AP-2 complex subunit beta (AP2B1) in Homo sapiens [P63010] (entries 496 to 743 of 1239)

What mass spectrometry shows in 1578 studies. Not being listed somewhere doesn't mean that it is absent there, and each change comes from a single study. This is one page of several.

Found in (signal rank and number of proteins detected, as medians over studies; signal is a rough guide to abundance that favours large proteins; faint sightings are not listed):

- H460 cells: #750 of 4800 (2 studies, 540 to 960)
- colon submucosa/wall: #600 of 3000 (1 study)
- regulatory T cells: #610 of 3100 (1 study)
- Flp-In 293 cells: #960 of 7700 (1 study)
- HEK293 cells: #810 of 5400 (49 studies, middle half 600 to 1100)
- dorsal subventricular zone: #310 of 770 (1 study)
- ascending colon: #520 of 2300 (1 study)
- germinal vesicle oocytes: #860 of 6000 (1 study)
- THP-1 cells: #740 of 4400 (15 studies, middle half 610 to 1100)
- liver spheroids: #670 of 3600 (2 studies, 670 to 680)
- lung microvascular endothelial cells: #760 of 4600 (1 study)
- choroid plexus organoids: #890 of 6300 (1 study)
- AC16 cells: #900 of 6500 (2 studies, 650 to 1200)
- HepG2 cells: #870 of 6000 (20 studies, middle half 670 to 1200)
- NCI-H660 cells: #1100 of 9500 (1 study)
- KARPAS-45 cells: #650 of 3400 (1 study)
- brainstem organoids: #620 of 3000 (1 study)
- HMEC-1 cells: #650 of 3300 (1 study)
- left atrium: #820 of 5300 (1 study)
- SUP-T1 cells: #630 of 3100 (1 study)
- hESC-derived organoids: #960 of 7200 (1 study)
- adipose-derived stem cells: #630 of 3100 (1 study)
- CHLA-266 cells: #590 of 2700 (1 study)
- mammary xenograft tumor (Homo sapiens with Mus musculus): #1000 of 8100 (1 study)
- Merkel cell carcinoma xenograft tumor (Homo sapiens with Mus musculus): #1200 of 11000 (1 study)
- AsPC-1 cells: #720 of 4000 (3 studies, 280 to 1300)
- Mast97 cells: #1100 of 8700 (1 study)
- cortical plate: #580 of 2600 (1 study)
- SU-DIPGXIII cells: #590 of 2600 (1 study)
- OMM2.5 cells: #670 of 3400 (1 study)
- MKL-1 cells (Homo sapiens with Merkel cell polyomavirus): #720 of 3900 (1 study)
- A2780 cells: #990 of 7300 (3 studies, 820 to 1000)
- cerebral arteries: #240 of 430 (1 study)
- colon organoids: #670 of 3300 (3 studies, 260 to 1200)
- BEAS-2B cells: #580 of 2500 (3 studies, 460 to 770)
- Expi293F cells: #680 of 3400 (1 study)
- 293T cells: #860 of 5400 (2 studies, 600 to 1100)
- colon: #770 of 4400 (7 studies, 260 to 1100)
- iPSC-derived podocytes: #680 of 3400 (1 study)
- proximal colon: #460 of 1600 (1 study)
- luminal progenitor cells: #900 of 5800 (1 study)
- thyroid gland: #740 of 4000 (3 studies, 600 to 990)
- MAST109 cells: #1100 of 8700 (1 study)
- HT-29 cells: #990 of 7100 (6 studies, 490 to 2500)
- perirhinal cortex: #830 of 4900 (1 study)
- left ventricle: #840 of 5000 (5 studies, 670 to 2000)
- platelets: #660 of 3100 (7 studies, 540 to 920)
- HPB-ALL cells: #680 of 3200 (1 study)
- fibroblastic foci: #530 of 2000 (2 studies, 450 to 620)
- MOLT-16 cells: #690 of 3400 (1 study)
- UT-7 cells: #920 of 5900 (1 study)
- nasal epithelium ALI culture: #780 of 4300 (1 study)
- nasal epithelium ALI culture (Homo sapiens with Severe acute respiratory syndrome coronavirus 2): #790 of 4300 (1 study)
- Caco-2 cells: #810 of 4500 (7 studies, 550 to 1500)
- visceral adipose tissue: #570 of 2300 (3 studies, 540 to 780)
- CD8+ T cells: #580 of 2400 (4 studies, 530 to 760)
- cultured breast cell line: #1000 of 6900 (1 study)
- pancreas: #810 of 4500 (5 studies, 480 to 1300)
- Flp-In T-REx 293 cells: #1100 of 8300 (1 study)
- terminal ileum: #470 of 1500 (1 study)
- Ramos cells: #810 of 4500 (5 studies, 690 to 1600)
- HT-1080 cells: #860 of 5000 (5 studies, 760 to 960)
- EOL-1 cells: #930 of 5900 (1 study)
- CA1 region of hippocampus: #890 of 5300 (1 study)
- iPSC-derived midbrain progenitor cells: #990 of 6700 (1 study)
- distal colon: #480 of 1600 (1 study)
- myotubes: #620 of 2500 (3 studies, 310 to 840)
- Caco-2 cells (Homo sapiens with Severe acute respiratory syndrome coronavirus 2): #870 of 5100 (4 studies, 560 to 970)
- HEL cells: #910 of 5500 (1 study)
- prostate tumor xenograft: #480 of 1500 (1 study)
- peripheral blood mononuclear cells: #950 of 5900 (5 studies, 380 to 1600)
- JJN-3 cells: #1100 of 8400 (1 study)
- subcutaneous adipose tissue: #690 of 3100 (4 studies, 550 to 1300)
- pelvis bone marrow: #920 of 5500 (1 study)
- MM.1S cells: #930 of 5600 (6 studies, 270 to 1600)
- HEK293T cells: #900 of 5200 (45 studies, middle half 620 to 1300)
- 451Lu cells: #790 of 4000 (1 study)
- DAOY cells: #960 of 5900 (2 studies, 910 to 1000)
- MOLM-13 cells: #870 of 4800 (4 studies, 650 to 1000)
- colorectal cancer organoids: #990 of 6200 (3 studies, 830 to 1200)
- 143B cells: #850 of 4500 (1 study)
- mature monocyte-derived dendritic cells (Homo sapiens with human herpesvirus 2): #780 of 3800 (1 study)
- tumor: #1000 of 6200 (1 study)
- LNCaP cells: #800 of 4000 (7 studies, 190 to 1000)
- temporal artery: #820 of 4200 (1 study)
- NB1 cells: #1200 of 8300 (2 studies, 1100 to 1200)
- SW1463 cells: #1200 of 8600 (1 study)
- vertebra bone marrow: #950 of 5400 (1 study)
- maternal-fetal contact region: #450 of 1200 (1 study)
- A549-ACE2 cells: #970 of 5700 (3 studies, 780 to 1300)
- 2-cell embryo: #1000 of 6100 (1 study)
- pleura: #960 of 5500 (1 study)
- bronchial epithelial cells (Homo sapiens with Severe acute respiratory syndrome-related coronavirus): #950 of 5400 (1 study)
- colon goblet cells: #1100 of 6800 (1 study)
- hepatocyte-like cells: #740 of 3300 (1 study)
- monocyte-derived mature dendritic cells (Homo sapiens with Human alphaherpesvirus 2): #810 of 3900 (1 study)
- iPSC-derived cardiomyocyte differentiation culture: #860 of 4400 (1 study)
- LN-229 cells: #580 of 2000 (2 studies, 440 to 710)
- OKF6/TERT1 cells: #840 of 4100 (1 study)
- aortic valve: #810 of 3800 (1 study)
- gingival epithelial cells: #440 of 1100 (1 study)
- HaCaT cells: #820 of 3900 (7 studies, 260 to 1200)
- HK-2 cells: #890 of 4600 (2 studies, 720 to 1100)
- KG-1 cells: #1000 of 6000 (1 study)
- leukocytes: #390 of 880 (1 study)
- lens: #410 of 980 (1 study)
- Caki-1 cells: #620 of 2200 (3 studies, 430 to 760)
- LNCaP AI cells: #1100 of 6700 (1 study)
- AMO-1 cells: #960 of 5300 (1 study)
- anterior lens capsule: #980 of 5500 (1 study)
- T cells: #810 of 3700 (7 studies, 500 to 1400)
- lateral ganglionic eminence: #370 of 770 (1 study)
- HEK293 Flp-In cells: #1200 of 8400 (1 study)
- skeletal muscle organoids: #400 of 920 (1 study)
- C1R cells: #640 of 2200 (1 study)
- iPSC-derived skeletal muscle cells: #460 of 1200 (1 study)
- HEL92.1.7 cells: #1000 of 5800 (1 study)
- SW620 cells: #960 of 5000 (6 studies, 450 to 1300)
- colorectal adenoma: #970 of 5200 (2 studies, 850 to 1100)
- mature monocyte-derived dendritic cells (Homo sapiens with human herpesvirus 1): #830 of 3800 (1 study)
- glomeruli: #540 of 1600 (3 studies, 490 to 550)
- OVCAR-3 cells: #1200 of 7300 (3 studies, 1100 to 1500)
- skin-derived mast cells: #860 of 4100 (1 study)
- NT2 cells: #1100 of 6100 (2 studies, 1000 to 1100)
- liver: #930 of 4700 (20 studies, middle half 650 to 1100)
- menstrual blood-derived mesenchymal stem cells: #490 of 1300 (1 study)
- C-33 A cells: #500 of 1400 (1 study)
- CFPAC-1 cells: #640 of 2200 (2 studies, 570 to 700)
- imBMEP-A cells: #810 of 3500 (1 study)
- bronchial epithelial cells (Homo sapiens with Severe acute respiratory syndrome coronavirus 2): #1000 of 5400 (1 study)
- Hs 766T cells: #670 of 2400 (2 studies, 520 to 820)
- PANC-1 and stellate cell co-culture: #640 of 2200 (1 study)
- monocytes (Homo sapiens with Zika virus): #730 of 2800 (1 study)
- muscle-tendon tissue: #750 of 3000 (1 study)
- urinary bladder: #930 of 4600 (1 study)
- Mono-Mac-6 cells: #1100 of 6000 (1 study)
- pancreatic stellate cells: #710 of 2600 (2 studies, 660 to 760)
- OCI-Ly1 cells: #1200 of 7900 (1 study)
- adipocytes: #850 of 3700 (2 studies, 540 to 1200)
- medial ganglionic eminence: #380 of 760 (1 study)
- melanoma: #1100 of 6100 (2 studies, 420 to 1700)
- monocyte-derived mature dendritic cells (Homo sapiens with Human alphaherpesvirus 1): #870 of 3900 (1 study)
- KCNR cells: #1300 of 8700 (1 study)
- blood neutrophils: #860 of 3800 (7 studies, 600 to 1400)
- mature scar: #520 of 1400 (1 study)
- monocyte-derived mature dendritic cells: #870 of 3900 (1 study)
- skin mast cells: #760 of 2900 (1 study)
- HepaRG cells: #660 of 2200 (3 studies, 520 to 1400)
- olfactory mucosa: #810 of 3300 (1 study)
- embryo: #490 of 1200 (1 study)
- SNU-423 cells: #1100 of 6600 (1 study)
- A549-ACE2 cells (Homo sapiens with Severe acute respiratory syndrome coronavirus 2): #1100 of 5700 (3 studies, 840 to 1300)
- 786-O cells: #620 of 1900 (2 studies, 590 to 640)
- adipose tissue mast cells: #770 of 3000 (1 study)
- SIG-M5 cells: #1100 of 5800 (1 study)
- skull bone marrow: #940 of 4300 (1 study)
- HMy2.C1R cells: #1300 of 7700 (1 study)
- OCI-AML5 cells: #1100 of 5900 (1 study)
- KMS-34 cells: #980 of 4700 (1 study)
- BE(2)-C cells: #1100 of 5400 (2 studies, 970 to 1100)
- SK-N-BE(2)-C cells: #980 of 4700 (1 study)
- transplanted colon organoids: #980 of 4700 (1 study)
- TEX cells: #1200 of 6800 (1 study)
- Huh7 cells (Homo sapiens with MERS coronavirus): #1200 of 6900 (1 study)
- lung alveoli: #600 of 1700 (1 study)
- kidney tubules: #1000 of 5000 (1 study)
- H1944 cells: #750 of 2700 (1 study)
- diffuse intrinsic pontine glioma cells: #840 of 3300 (1 study)
- KBM-7 cells: #1300 of 7500 (1 study)
- infected red blood cells (Plasmodium falciparum with Homo sapiens): #640 of 1900 (1 study)
- C3A cells: #860 of 3400 (1 study)
- blood platelets: #640 of 1900 (3 studies, 550 to 940)
- OCI-AML3 cells: #960 of 4300 (3 studies, 870 to 1100)
- SW480 and SW620 cells: #890 of 3700 (1 study)
- primary hepatocytes: #1000 of 4900 (3 studies, 880 to 1300)
- MDA-MB-415 cells: #940 of 4000 (1 study)
- U937 cells: #1100 of 5400 (6 studies, 200 to 1300)
- ME-1 cells: #1100 of 5800 (1 study)
- HPDE cells: #760 of 2500 (1 study)
- MM6 cells: #1200 of 5900 (1 study)
- occipital artery: #980 of 4200 (1 study)
- H1688 cells: #700 of 2200 (1 study)
- ovary: #910 of 3600 (2 studies, 790 to 1000)
- SK-BR-3 cells: #1100 of 5600 (3 studies, 1000 to 3300)
- hepatocytes: #900 of 3500 (7 studies, 210 to 1700)
- skin: #820 of 2900 (11 studies, middle half 540 to 1100)
- LUHMES cells: #1000 of 4700 (2 studies, 890 to 1200)
- RMG-1 cells: #770 of 2500 (1 study)
- 22Rv1 cells: #1100 of 5100 (9 studies, middle half 920 to 1200)
- H1975 cells: #840 of 3000 (1 study)
- SD-1 cells: #1200 of 5700 (1 study)
- teratoma: #900 of 3400 (1 study)
- mature monocyte-derived dendritic cells: #950 of 3800 (1 study)
- H292 cells: #640 of 1700 (1 study)
- blastocyst: #1200 of 5800 (1 study)
- macrophages: #940 of 3600 (2 studies, 920 to 960)
- HCC38 cells: #480 of 960 (1 study)
- low-density neutrophils: #890 of 3200 (1 study)
- NB4 cells: #1100 of 4900 (2 studies, 1000 to 1200)
- medulla-derived Silk-Ovarioids: #380 of 580 (1 study)
- PL-21 cells: #1200 of 5700 (1 study)
- sperm: #910 of 3300 (8 studies, middle half 680 to 1100)
- bronchial epithelial cells: #960 of 3700 (3 studies, 840 to 1100)
- ML-2 cells: #1200 of 5800 (1 study)
- cortex-derived Silk-Ovarioids: #380 of 580 (1 study)
- epithelial cells: #850 of 2900 (1 study)
- QBI-293 cells: #1300 of 7000 (1 study)
- ventricular zone: #820 of 2600 (1 study)
- OCI-AML2 cells: #1200 of 5200 (2 studies, 1100 to 1200)
- differentiated SH-SY5Y cells: #590 of 1300 (1 study)
- monocytes: #870 of 2900 (4 studies, 730 to 1700)
- Hep3B2.1-7 cells: #1300 of 6600 (1 study)
- HL-60 cells: #1200 of 5400 (5 studies, 920 to 2500)
- decidua: #710 of 1900 (1 study)
- H4 neuroglioma cells: #960 of 3500 (1 study)
- bronchoalveolar lavage fluid: #920 of 3200 (2 studies, 750 to 1100)
- colon cancer cells: #1300 of 6100 (1 study)
- cerebrospinal fluid: #530 of 1100 (12 studies, middle half 520 to 650)
- uterine fluid: #810 of 2400 (1 study)
- gingival crevicular fluid (Homo sapiens with microbial community): #810 of 2500 (1 study)
- placenta: #660 of 1600 (3 studies, 530 to 710)
- HCC1937 cells: #1100 of 4100 (1 study)
- gingival crevicular fluid: #490 of 880 (1 study)
- B cells: #890 of 2900 (3 studies, 840 to 2000)
- prostate: #830 of 2500 (3 studies, 830 to 1400)
- blood serum: #600 of 1300 (1 study)
- breast tumor: #1100 of 4100 (7 studies, 310 to 1400)
- OV231 cells: #1400 of 7200 (1 study)
- endometrium: #1000 of 4000 (1 study)
- RS4;11 cells: #1300 of 5800 (1 study)
- cardiac organoids: #1200 of 5000 (2 studies, 1000 to 1300)
- gastric tumor tissue: #650 of 1500 (1 study)
- circulating osteoprogenitor cells: #900 of 2900 (1 study)
- left atrial appendage: #790 of 2200 (1 study)
- SKM-1 cells: #1300 of 6000 (1 study)
- pancreatic islets: #1200 of 4700 (3 studies, 920 to 1800)
- A375R cells: #1300 of 5600 (1 study)
- monocyte-derived macrophages: #1100 of 3900 (10 studies, middle half 740 to 1200)
- sputum: #890 of 2600 (1 study)
- kidney organoids: #1100 of 3800 (2 studies, 720 to 1400)
- NCI-H929 cells: #1600 of 8500 (1 study)
- oocytes: #770 of 1900 (1 study)
- Kasumi-1 cells: #1200 of 4500 (3 studies, 260 to 1200)
- patient-derived tumoroids: #1400 of 6600 (1 study)
- AML cells: #1300 of 5400 (2 studies, 1100 to 1500)
- amnion: #810 of 2100 (1 study)
- vertebral bone marrow: #490 of 760 (1 study)
- heart left ventricle: #1200 of 4300 (4 studies, 700 to 1700)